# Proteins at the embryo–endometrium contact zone of a human embryo–endometrial organoid co-culture (1 to 242 of 1210)

Human embryos were co-cultured in 3D with endometrial organoids, which are cultures of uterine glandular epithelium, to model early post-implantation development. A day-9 co-culture was cryosectioned, and the region where embryonic and organoid tissue touch was cut out by laser-capture microdissection for microscale proteomics. At this stage, trophoblast derived from the embryo invades and interacts with maternal epithelium.

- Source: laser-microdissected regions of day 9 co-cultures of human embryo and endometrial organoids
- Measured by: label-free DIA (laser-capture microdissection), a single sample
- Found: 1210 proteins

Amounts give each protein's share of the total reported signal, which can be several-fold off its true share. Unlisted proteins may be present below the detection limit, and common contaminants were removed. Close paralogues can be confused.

1. Keratin, type I cytoskeletal 18 (KRT18)  3.2%
2. Actin, cytoplasmic 1 (ACTB/ACTG1)  2.8%
3. Keratin, type II cytoskeletal 8 (KRT8)  2.7%
4. Histone H2A.Z (H2AZ1/H2AZ2)  2.3%
5. Histone H2B type 1-K (H2BC12/H2BC12L/H2BC5/…)  2%
6. Pyruvate kinase PKM (PKM)  1.9%
7. Histone H4 (H4C1)  1.8%
8. Elongation factor 1-alpha 1 (EEF1A1)  1.7%
9. Keratin, type I cytoskeletal 19 (KRT19)  1.7%
10. Glyceraldehyde-3-phosphate dehydrogenase (GAPDH)  1.5%
11. Mucin-5B (MUC5B)  1.3%
12. Histone H3.1 (H3C1/H3-3A/H3-4/…)  1.2%
13. Protein S100-A6 (S100A6)  1.1%
14. L-lactate dehydrogenase A chain (LDHA)  1%
15. Heat shock protein HSP 90-beta (HSP90AB1)  0.9%
16. Polyubiquitin-B (UBB/UBC/RPS27A/…)  0.89%
17. Heat shock cognate 71 kDa protein (HSPA8)  0.86%
18. Heat shock protein HSP 90-alpha (HSP90AA1)  0.74%
19. Keratin, type II cytoskeletal 7 (KRT7)  0.73%
20. Fructose-bisphosphate aldolase A (ALDOA)  0.72%
21. Heterogeneous nuclear ribonucleoproteins C1/C2 (HNRNPC)  0.68%
22. Alpha-enolase (ENO1)  0.68%
23. Endoplasmin (HSP90B1)  0.68%
24. Desmoplakin (DSP)  0.53%
25. Annexin A5 (ANXA5)  0.5%
26. Annexin A2 (ANXA2)  0.47%
27. Anterior gradient protein 2 homolog (AGR2)  0.46%
28. Solute carrier family 2, facilitated glucose transporter member 1 (SLC2A1)  0.41%
29. Heat shock protein 75 kDa, mitochondrial (TRAP1)  0.4%
30. Elongation factor 2 (EEF2)  0.4%
31. Tubulin beta chain (TUBB)  0.4%
32. Heterogeneous nuclear ribonucleoproteins A2/B1 (HNRNPA2B1)  0.38%
33. Tubulin alpha-1B chain (TUBA1B)  0.37%
34. Peroxiredoxin-1 (PRDX1)  0.37%
35. Elongation factor 1-gamma (EEF1G)  0.35%
36. Protein disulfide-isomerase A3 (PDIA3)  0.35%
37. Tropomyosin alpha-4 chain (TPM4)  0.34%
38. Heterogeneous nuclear ribonucleoprotein K (HNRNPK)  0.32%
39. Triosephosphate isomerase (TPI1)  0.32%
40. Ezrin (EZR)  0.32%
41. Profilin-1 (PFN1)  0.31%
42. ATP synthase F(1) complex subunit beta, mitochondrial (ATP5F1B)  0.31%
43. Histone H1.4 (H1-4/H1-3/H1-2)  0.3%
44. Filamin-B (FLNB)  0.29%
45. Annexin A4 (ANXA4)  0.29%
46. Large ribosomal subunit protein uL2 (RPL8)  0.29%
47. Heat shock 70 kDa protein 1A (HSPA1A/HSPA1B)  0.29%
48. 14-3-3 protein zeta/delta (YWHAZ)  0.29%
49. Nucleolin (NCL)  0.28%
50. Small ribosomal subunit protein uS3 (RPS3)  0.27%
51. Large ribosomal subunit protein uL11 (RPL12)  0.27%
52. Plectin (PLEC)  0.27%
53. Endoplasmic reticulum chaperone BiP (HSPA5)  0.27%
54. Heterogeneous nuclear ribonucleoprotein A1 (HNRNPA1/HNRNPA1L2)  0.25%
55. Large ribosomal subunit protein eL18 (RPL18)  0.25%
56. Phosphoglycerate kinase 1 (PGK1)  0.24%
57. Small ribosomal subunit protein uS4 (RPS9)  0.24%
58. Large ribosomal subunit protein uL23 (RPL23A)  0.24%
59. Large ribosomal subunit protein uL15 (RPL27A)  0.24%
60. Prelamin-A/C (LMNA)  0.24%
61. Zinc-alpha-2-glycoprotein (AZGP1)  0.23%
62. Basigin (BSG)  0.23%
63. Large ribosomal subunit protein eL19 (RPL19)  0.23%
64. Annexin A1 (ANXA1)  0.22%
65. Alpha-actinin-4 (ACTN4)  0.22%
66. Glucose-6-phosphate isomerase (GPI)  0.22%
67. Junction plakoglobin (JUP)  0.22%
68. Small ribosomal subunit protein eS6 (RPS6)  0.22%
69. Ras-related protein Rab-1A (RAB1A)  0.22%
70. ATP-dependent 6-phosphofructokinase, platelet type (PFKP)  0.22%
71. Thioredoxin (TXN)  0.22%
72. Nucleophosmin (NPM1)  0.21%
73. Myosin light polypeptide 6 (MYL6)  0.21%
74. Small ribosomal subunit protein uS2 (RPSA)  0.21%
75. Large ribosomal subunit protein eL22 (RPL22)  0.21%
76. L-lactate dehydrogenase B chain (LDHB)  0.2%
77. Myosin-9 (MYH9)  0.2%
78. Protein SPMIP7 (SPMIP7)  0.2%
79. Protein disulfide-isomerase A6 (PDIA6)  0.2%
80. Heat shock protein beta-1 (HSPB1)  0.2%
81. Stress-induced-phosphoprotein 1 (STIP1)  0.2%
82. Neutrophil defensin 1 (DEFA1/DEFA3)  0.2%
83. Complement C3 (C3)  0.19%
84. Small ribosomal subunit protein RACK1 (RACK1)  0.19%
85. Cofilin-1 (CFL1)  0.19%
86. Serine/arginine-rich splicing factor 3 (SRSF3)  0.19%
87. Small ribosomal subunit protein uS5 (RPS2)  0.19%
88. Poly(rC)-binding protein 1 (PCBP1)  0.18%
89. Small ribosomal subunit protein uS11 (RPS14)  0.18%
90. Probable ATP-dependent RNA helicase DDX17 (DDX17)  0.18%
91. Transitional endoplasmic reticulum ATPase (VCP)  0.18%
92. Histone H1.5 (H1-5)  0.18%
93. Cytosolic non-specific dipeptidase (CNDP2)  0.18%
94. Alkaline phosphatase, germ cell type (ALPG)  0.18%
95. Large ribosomal subunit protein uL4 (RPL4)  0.18%
96. Gelsolin (GSN)  0.17%
97. 14-3-3 protein gamma (YWHAG)  0.17%
98. 14-3-3 protein theta (YWHAQ)  0.17%
99. Glutathione S-transferase P (GSTP1)  0.16%
100. Ubiquitin-conjugating enzyme E2 N (UBE2N)  0.16%
101. Lamin-B1 (LMNB1)  0.16%
102. Large ribosomal subunit protein eL31 (RPL31)  0.16%
103. Amino acid transporter heavy chain SLC3A2 (SLC3A2)  0.16%
104. Dolichyl-diphosphooligosaccharide--protein glycosyltransferase 48 kDa subunit (DDOST)  0.16%
105. 14-3-3 protein epsilon (YWHAE)  0.16%
106. Small ribosomal subunit protein uS10 (RPS20)  0.16%
107. Neuroblast differentiation-associated protein AHNAK (AHNAK)  0.16%
108. Ras GTPase-activating-like protein IQGAP1 (IQGAP1)  0.16%
109. Small ribosomal subunit protein uS7 (RPS5)  0.16%
110. Heterogeneous nuclear ribonucleoprotein F (HNRNPF)  0.16%
111. Large ribosomal subunit protein eL6 (RPL6)  0.16%
112. Small ribosomal subunit protein eS4, X isoform (RPS4X)  0.16%
113. Transmembrane emp24 domain-containing protein 10 (TMED10)  0.15%
114. Peptidyl-prolyl cis-trans isomerase A (PPIA)  0.15%
115. Large ribosomal subunit protein uL14 (RPL23)  0.15%
116. Small ribosomal subunit protein uS15 (RPS13)  0.15%
117. Peptidyl-prolyl cis-trans isomerase B (PPIB)  0.15%
118. Large ribosomal subunit protein uL3 (RPL3)  0.15%
119. Proliferation-associated protein 2G4 (PA2G4)  0.15%
120. Heme oxygenase 1 (HMOX1)  0.14%
121. Prostaglandin G/H synthase 2 (PTGS2)  0.14%
122. Serine/arginine-rich splicing factor 6 (SRSF6)  0.14%
123. Protein ERGIC-53 (LMAN1)  0.14%
124. Protein S100-A14 (S100A14)  0.14%
125. Eukaryotic initiation factor 4A-I (EIF4A1)  0.14%
126. Protein disulfide-isomerase A4 (PDIA4)  0.14%
127. Protein disulfide-isomerase (P4HB)  0.14%
128. Small ribosomal subunit protein uS13 (RPS18)  0.14%
129. Large ribosomal subunit protein uL30 (RPL7)  0.14%
130. Ras-related protein Rab-11B (RAB11B)  0.14%
131. Transgelin-2 (TAGLN2)  0.14%
132. Isocitrate dehydrogenase [NADP] cytoplasmic (IDH1)  0.14%
133. Tubulin beta-4B chain (TUBB4B)  0.13%
134. Small ribosomal subunit protein uS9 (RPS16)  0.13%
135. Protein S100-A11 (S100A11)  0.13%
136. Core histone macro-H2A.1 (MACROH2A1)  0.13%
137. D-3-phosphoglycerate dehydrogenase (PHGDH)  0.13%
138. T-complex protein 1 subunit theta (CCT8)  0.13%
139. WD repeat-containing protein 1 (WDR1)  0.13%
140. Peroxiredoxin-5, mitochondrial (PRDX5)  0.13%
141. Filamin-A (FLNA)  0.13%
142. Peroxiredoxin-6 (PRDX6)  0.13%
143. Proteasome subunit alpha type-4 (PSMA4)  0.13%
144. Superoxide dismutase [Mn], mitochondrial (SOD2)  0.13%
145. Small ribosomal subunit protein eS8 (RPS8)  0.13%
146. Proteasome subunit alpha type-1 (PSMA1)  0.13%
147. Major vault protein (MVP)  0.13%
148. Large ribosomal subunit protein eL15 (RPL15)  0.13%
149. Small ribosomal subunit protein uS17 (RPS11)  0.12%
150. Coatomer subunit beta' (COPB2)  0.12%
151. Heterogeneous nuclear ribonucleoprotein U (HNRNPU)  0.12%
152. Non-selective voltage-gated ion channel VDAC2 (VDAC2)  0.12%
153. Malate dehydrogenase, mitochondrial (MDH2)  0.12%
154. Tropomyosin alpha-3 chain (TPM3)  0.12%
155. T-complex protein 1 subunit gamma (CCT3)  0.12%
156. Staphylococcal nuclease domain-containing protein 1 (SND1)  0.12%
157. ERO1-like protein alpha (ERO1A)  0.12%
158. ATP-dependent RNA helicase A (DHX9)  0.12%
159. Proteasome subunit beta type-6 (PSMB6)  0.12%
160. Arginase-1 (ARG1)  0.12%
161. Small ribosomal subunit protein uS8 (RPS15A)  0.12%
162. Dolichyl-diphosphooligosaccharide--protein glycosyltransferase subunit 2 (RPN2)  0.12%
163. Spliceosome RNA helicase DDX39B (DDX39B)  0.12%
164. Nucleoside diphosphate kinase B (NME2)  0.12%
165. Elongation factor 1-delta (EEF1D)  0.12%
166. Large ribosomal subunit protein uL16 (RPL10)  0.11%
167. Adipocyte plasma membrane-associated protein (APMAP)  0.11%
168. Programmed cell death 6-interacting protein (PDCD6IP)  0.11%
169. Actin-related protein 2/3 complex subunit 2 (ARPC2)  0.11%
170. Eukaryotic translation initiation factor 5A-1 (EIF5A)  0.11%
171. Dolichyl-diphosphooligosaccharide--protein glycosyltransferase subunit 1 (RPN1)  0.11%
172. Peroxiredoxin-2 (PRDX2)  0.11%
173. Solute carrier family 2, facilitated glucose transporter member 3 (SLC2A3/SLC2A14)  0.11%
174. Calreticulin (CALR)  0.11%
175. Catalase (CAT)  0.11%
176. NACHT, LRR and PYD domains-containing protein 2 (NLRP2)  0.11%
177. 10 kDa heat shock protein, mitochondrial (HSPE1)  0.11%
178. LIM and SH3 domain protein 1 (LASP1)  0.11%
179. ADP-ribosylation factor 4 (ARF4)  0.11%
180. Large ribosomal subunit protein uL10 (RPLP0)  0.11%
181. Annexin A7 (ANXA7)  0.11%
182. Large ribosomal subunit protein uL18 (RPL5)  0.11%
183. Large ribosomal subunit protein eL13 (RPL13)  0.1%
184. Neutral alpha-glucosidase AB (GANAB)  0.1%
185. Large ribosomal subunit protein eL8 (RPL7A)  0.1%
186. Leucine-rich repeat-containing protein 59 (LRRC59)  0.1%
187. ATP synthase F(1) complex subunit alpha, mitochondrial (ATP5F1A)  0.1%
188. Serpin B9 (SERPINB9)  0.1%
189. Large ribosomal subunit protein eL14 (RPL14)  0.1%
190. Vesicular integral-membrane protein VIP36 (LMAN2)  0.1%
191. Nicotinamide N-methyltransferase (NNMT)  0.1%
192. Dolichyl-diphosphooligosaccharide--protein glycosyltransferase subunit DAD1 (DAD1)  0.1%
193. Heterogeneous nuclear ribonucleoprotein R (HNRNPR)  0.099%
194. Proteasome subunit beta type-2 (PSMB2)  0.099%
195. Protein SET (SET)  0.098%
196. Cathepsin D (CTSD)  0.097%
197. T-complex protein 1 subunit zeta (CCT6A)  0.097%
198. Ubiquitin carboxyl-terminal hydrolase isozyme L1 (UCHL1)  0.097%
199. Small ribosomal subunit protein eS1 (RPS3A)  0.096%
200. Small ribosomal subunit protein eS27 (RPS27)  0.096%
201. 14-3-3 protein beta/alpha (YWHAB)  0.095%
202. Proteasome subunit alpha type-7 (PSMA7)  0.095%
203. 60 kDa heat shock protein, mitochondrial (HSPD1)  0.095%
204. Galectin-3 (LGALS3)  0.095%
205. Transketolase (TKT)  0.095%
206. Guanine deaminase (GDA)  0.094%
207. Nidogen-1 (NID1)  0.094%
208. Guanine nucleotide-binding protein G(s) subunit alpha isoforms short (GNAS)  0.093%
209. Sorcin (SRI)  0.091%
210. Desmoglein-2 (DSG2)  0.091%
211. Serine/arginine-rich splicing factor 7 (SRSF7)  0.09%
212. Prolyl 4-hydroxylase subunit alpha-1 (P4HA1)  0.09%
213. Heat shock-related 70 kDa protein 2 (HSPA2)  0.089%
214. Solute carrier family 25 member 3 (SLC25A3)  0.089%
215. T-complex protein 1 subunit alpha (TCP1)  0.088%
216. Transaldolase (TALDO1)  0.088%
217. Glucose-6-phosphate 1-dehydrogenase (G6PD)  0.087%
218. Alpha-1-antichymotrypsin (SERPINA3)  0.087%
219. Polyadenylate-binding protein 1 (PABPC1)  0.087%
220. Vinculin (VCL)  0.086%
221. C-1-tetrahydrofolate synthase, cytoplasmic (MTHFD1)  0.086%
222. Fatty acid synthase (FASN)  0.085%
223. Moesin (MSN)  0.084%
224. Polypyrimidine tract-binding protein 1 (PTBP1)  0.084%
225. Adenosylhomocysteinase (AHCY)  0.084%
226. Synaptic vesicle membrane protein VAT-1 homolog (VAT1)  0.083%
227. Procollagen-lysine,2-oxoglutarate 5-dioxygenase 2 (PLOD2)  0.083%
228. Tropomyosin alpha-1 chain (TPM1)  0.083%
229. Sodium/potassium-transporting ATPase subunit beta-1 (ATP1B1)  0.083%
230. Mucin-1 (MUC1)  0.082%
231. Annexin A3 (ANXA3)  0.082%
232. B-cell receptor-associated protein 31 (BCAP31)  0.082%
233. ADP/ATP translocase 2 (SLC25A5)  0.082%
234. Non-selective voltage-gated ion channel VDAC1 (VDAC1)  0.081%
235. Poly(rC)-binding protein 2 (PCBP2)  0.081%
236. Elongation factor Tu, mitochondrial (TUFM)  0.081%
237. Complement C4-A (C4A/C4B)  0.08%
238. Large ribosomal subunit protein uL13 (RPL13A)  0.08%
239. Peroxisomal multifunctional enzyme type 2 (HSD17B4)  0.08%
240. Clathrin heavy chain 1 (CLTC)  0.08%
241. Single-stranded DNA-binding protein, mitochondrial (SSBP1)  0.08%
242. Coatomer subunit beta (COPB1)  0.079%

Epithelial keratins and mucin-5B from the maternal side are mixed here with the basement-membrane laminin chains alpha-1, beta-1 and gamma-1, which together form laminin-111. Laminin-111 is the earliest laminin made by the embryo, but it is also the main component of the gel matrices used to grow organoids. The stress-inducible chaperone HSPA6 and heme oxygenase-1 are also detected.